Chaetomium thermophilum CTHT_0008630 – Dolichyl-phosphate-mannose--protein mannosyltransferase

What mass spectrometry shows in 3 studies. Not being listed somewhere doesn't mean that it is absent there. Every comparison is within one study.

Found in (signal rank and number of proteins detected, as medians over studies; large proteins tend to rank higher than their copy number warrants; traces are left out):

- mycelium | rank 850 of 3700 (1 study)
- cultured cells | rank 2000 of 5000 (1 study)

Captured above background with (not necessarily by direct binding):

- anti-FLAG pull-downs from Chaetomium thermophilum membranes | SND3-TwinStrep/CCDC47-FLAG pull-down vs wild-type control pull-down | 4.9-fold (n=4)